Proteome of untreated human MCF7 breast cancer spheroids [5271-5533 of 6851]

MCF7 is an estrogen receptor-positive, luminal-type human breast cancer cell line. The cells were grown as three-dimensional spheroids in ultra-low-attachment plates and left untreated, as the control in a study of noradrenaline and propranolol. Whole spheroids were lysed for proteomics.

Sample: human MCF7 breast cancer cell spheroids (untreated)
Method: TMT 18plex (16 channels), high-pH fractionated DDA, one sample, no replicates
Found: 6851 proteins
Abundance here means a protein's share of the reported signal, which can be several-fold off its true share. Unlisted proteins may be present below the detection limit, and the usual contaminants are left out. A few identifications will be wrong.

5271. SCAPER: 7.7 ppm
5272. MAD2L2: 7.7 ppm
5273. SMCO4: 7.7 ppm
5274. HEXIM2: 7.7 ppm
5275. PDE5A: 7.6 ppm
5276. DDX51: 7.6 ppm
5277. CPNE2: 7.6 ppm
5278. ACTBL2: 7.6 ppm
5279. AGO1: 7.6 ppm
5280. GMEB2: 7.6 ppm
5281. GPN1: 7.6 ppm
5282. ARHGEF11: 7.6 ppm
5283. SLC25A51: 7.6 ppm
5284. SS18: 7.5 ppm
5285. MT-ATP6: 7.5 ppm
5286. TECPR2: 7.5 ppm
5287. GPAT3: 7.5 ppm
5288. GTPBP3: 7.5 ppm
5289. AP1AR: 7.5 ppm
5290. AP3S2: 7.5 ppm
5291. PLSCR3: 7.5 ppm
5292. POU2F1: 7.5 ppm
5293. RAB40C: 7.4 ppm
5294. KIF16B: 7.4 ppm
5295. WRAP53: 7.4 ppm
5296. UROD: 7.4 ppm
5297. RBKS: 7.4 ppm
5298. CHPF: 7.4 ppm
5299. IFT25: 7.4 ppm
5300. MRPL33: 7.4 ppm
5301. TRAF7: 7.4 ppm
5302. SUMF1: 7.4 ppm
5303. CRACR2A: 7.4 ppm
5304. FAS: 7.4 ppm
5305. C9orf72: 7.4 ppm
5306. BCAS3: 7.3 ppm
5307. RYBP: 7.3 ppm
5308. TAPT1: 7.3 ppm
5309. ZMIZ1: 7.3 ppm
5310. TSPAN6: 7.3 ppm
5311. COMMD9: 7.3 ppm
5312. UNK: 7.3 ppm
5313. WDR47: 7.3 ppm
5314. GSTCD: 7.3 ppm
5315. NAT14: 7.3 ppm
5316. BET1: 7.3 ppm
5317. ARNT: 7.3 ppm
5318. RC3H2: 7.3 ppm
5319. PTOV1: 7.3 ppm
5320. IGFBP4: 7.3 ppm
5321. NBEAL1: 7.3 ppm
5322. PPP2R1B: 7.3 ppm
5323. RPAP2: 7.3 ppm
5324. GINS3: 7.2 ppm
5325. DIAPH3: 7.2 ppm
5326. COX19: 7.2 ppm
5327. GORASP1: 7.2 ppm
5328. PTTG1IP: 7.2 ppm
5329. ATG12: 7.2 ppm
5330. SIRT5: 7.2 ppm
5331. PHF1: 7.2 ppm
5332. IL1RAP: 7.2 ppm
5333. CCND1: 7.2 ppm
5334. DCAF10: 7.2 ppm
5335. RSBN1L: 7.2 ppm
5336. CAVIN2: 7.1 ppm
5337. CUTC: 7.1 ppm
5338. HYPK: 7.1 ppm
5339. CCDC88C: 7.1 ppm
5340. GMIP: 7.1 ppm
5341. ANK1: 7.1 ppm
5342. RILPL1: 7.1 ppm
5343. DHDDS: 7.1 ppm
5344. CCDC168: 7.1 ppm
5345. ACAD10: 7.1 ppm
5346. ZNF609: 7.1 ppm
5347. ATE1: 7.1 ppm
5348. STEEP1: 7.1 ppm
5349. CES2: 7.1 ppm
5350. NEPRO: 7 ppm
5351. CIZ1: 7 ppm
5352. NR2C2: 7 ppm
5353. DERL2: 7 ppm
5354. RBM7: 7 ppm
5355. PTDSS2: 7 ppm
5356. MRM1: 7 ppm
5357. ZER1: 7 ppm
5358. CA5B: 7 ppm
5359. HPS5: 7 ppm
5360. AKAP5: 7 ppm
5361. E2F4: 7 ppm
5362. COX7A2: 7 ppm
5363. EZH2: 7 ppm
5364. SDR16C5: 7 ppm
5365. MED4: 7 ppm
5366. EBAG9: 7 ppm
5367. NEK5: 7 ppm
5368. LLPH: 7 ppm
5369. AGMAT: 7 ppm
5370. KLHL20: 7 ppm
5371. POLR3F: 6.9 ppm
5372. SNRNP27: 6.9 ppm
5373. CENPT: 6.9 ppm
5374. C3orf38: 6.9 ppm
5375. CPSF4: 6.9 ppm
5376. NFRKB: 6.9 ppm
5377. CPE: 6.9 ppm
5378. TEX2: 6.9 ppm
5379. C1orf174: 6.9 ppm
5380. INPP4A: 6.9 ppm
5381. SESN2: 6.9 ppm
5382. MARCHF5: 6.9 ppm
5383. BTN2A1: 6.9 ppm
5384. POFUT1: 6.9 ppm
5385. FOXK2: 6.8 ppm
5386. C1orf198: 6.8 ppm
5387. RPUSD2: 6.8 ppm
5388. QRSL1: 6.8 ppm
5389. CDAN1: 6.8 ppm
5390. VEZF1: 6.8 ppm
5391. BLZF1: 6.8 ppm
5392. FOXP4: 6.8 ppm
5393. OSCP1: 6.8 ppm
5394. COMMD6: 6.8 ppm
5395. CXXC5: 6.8 ppm
5396. CEP350: 6.8 ppm
5397. SCYL3: 6.8 ppm
5398. TGS1: 6.8 ppm
5399. TAB2: 6.8 ppm
5400. PHKA2: 6.7 ppm
5401. GGA3: 6.7 ppm
5402. B3GALT6: 6.7 ppm
5403. GEMIN2: 6.7 ppm
5404. TCEA2: 6.7 ppm
5405. RIC8B: 6.7 ppm
5406. RIN1: 6.7 ppm
5407. SUZ12: 6.7 ppm
5408. EDRF1: 6.7 ppm
5409. KCTD5: 6.6 ppm
5410. RP9: 6.6 ppm
5411. PCBP3: 6.6 ppm
5412. ZNF512: 6.6 ppm
5413. PPP3CB: 6.6 ppm
5414. LIN54: 6.6 ppm
5415. INO80: 6.6 ppm
5416. MEF2D: 6.6 ppm
5417. SLC5A6: 6.6 ppm
5418. ZBTB33: 6.6 ppm
5419. RUNX1: 6.6 ppm
5420. TMLHE: 6.6 ppm
5421. MED7: 6.6 ppm
5422. RFXANK: 6.6 ppm
5423. TGFBR1: 6.6 ppm
5424. SENP1: 6.5 ppm
5425. DYNC2I2: 6.5 ppm
5426. FKBP14: 6.5 ppm
5427. SUCO: 6.5 ppm
5428. MINDY3: 6.5 ppm
5429. ARVCF: 6.5 ppm
5430. TCAF2: 6.5 ppm
5431. N4BP1: 6.5 ppm
5432. PGPEP1: 6.5 ppm
5433. MTSS1: 6.5 ppm
5434. LRCH4: 6.5 ppm
5435. BOD1: 6.5 ppm
5436. DR1: 6.5 ppm
5437. ZNHIT3: 6.4 ppm
5438. GSTM4: 6.4 ppm
5439. PDK2: 6.4 ppm
5440. ODF2: 6.4 ppm
5441. SIDT2: 6.4 ppm
5442. RPL36AL: 6.4 ppm
5443. TRMT10A: 6.4 ppm
5444. CYB5R4: 6.4 ppm
5445. ALAS1: 6.4 ppm
5446. L3MBTL2: 6.3 ppm
5447. CBX2: 6.3 ppm
5448. TMEM38B: 6.3 ppm
5449. POLE3: 6.3 ppm
5450. C2orf49: 6.3 ppm
5451. NCOA6: 6.3 ppm
5452. POLR1F: 6.3 ppm
5453. IKBKE: 6.3 ppm
5454. DPY19L4: 6.3 ppm
5455. NFKBIA: 6.3 ppm
5456. STARD3: 6.3 ppm
5457. NFX1: 6.2 ppm
5458. SYT5: 6.2 ppm
5459. ELK1: 6.2 ppm
5460. KCTD15: 6.2 ppm
5461. PRMT9: 6.2 ppm
5462. USP6NL: 6.2 ppm
5463. BRD1: 6.2 ppm
5464. MTCL1: 6.2 ppm
5465. FPGT: 6.2 ppm
5466. ALG9: 6.2 ppm
5467. C1orf43: 6.2 ppm
5468. NUDT10: 6.2 ppm
5469. MKLN1: 6.2 ppm
5470. KLHL4: 6.1 ppm
5471. TASP1: 6.1 ppm
5472. SP1: 6.1 ppm
5473. IFT22: 6.1 ppm
5474. BAG4: 6.1 ppm
5475. SCAI: 6.1 ppm
5476. VARS2: 6.1 ppm
5477. SPG11: 6.1 ppm
5478. FMO5: 6.1 ppm
5479. KIAA0513: 6.1 ppm
5480. MSI2: 6.1 ppm
5481. UBE2J1: 6.1 ppm
5482. ADCK1: 6.1 ppm
5483. NCOA4: 6.1 ppm
5484. AS3MT: 6.1 ppm
5485. STK38L: 6.1 ppm
5486. RAB17: 6.1 ppm
5487. ELP5: 6.1 ppm
5488. LMBR1: 6 ppm
5489. KIF3C: 6 ppm
5490. ABT1: 6 ppm
5491. SLC25A25: 6 ppm
5492. PEX5: 6 ppm
5493. ALG3: 6 ppm
5494. PPP4R3B: 6 ppm
5495. MAML1: 6 ppm
5496. URGCP: 6 ppm
5497. CNPY4: 6 ppm
5498. GAB2: 6 ppm
5499. MASTL: 6 ppm
5500. KIF5C: 6 ppm
5501. RTN4IP1: 6 ppm
5502. CTNNAL1: 6 ppm
5503. ENSEMBL:ENSBTAP00000025008, (Bos taurus) hypothetical protein: 6 ppm
5504. ZNF813: 6 ppm
5505. DCAF15: 6 ppm
5506. ITGA1: 6 ppm
5507. NTAN1: 6 ppm
5508. REL: 5.9 ppm
5509. RABEPK: 5.9 ppm
5510. ZBTB10: 5.9 ppm
5511. SDR39U1: 5.9 ppm
5512. PYROXD1: 5.9 ppm
5513. ARHGAP32: 5.9 ppm
5514. BTN3A1: 5.9 ppm
5515. PLCD3: 5.9 ppm
5516. LYSMD2: 5.9 ppm
5517. C2CD2: 5.9 ppm
5518. PHRF1: 5.9 ppm
5519. FAM210B: 5.9 ppm
5520. HYCC2: 5.8 ppm
5521. TMCC1: 5.8 ppm
5522. CMIP: 5.8 ppm
5523. CCNH: 5.8 ppm
5524. SREBF2: 5.8 ppm
5525. CLGN: 5.8 ppm
5526. CSAD: 5.8 ppm
5527. LPIN2: 5.8 ppm
5528. PLEKHA7: 5.8 ppm
5529. CWF19L2: 5.8 ppm
5530. XXYLT1: 5.8 ppm
5531. KHNYN: 5.8 ppm
5532. TRAF3IP1: 5.8 ppm
5533. DGCR8: 5.8 ppm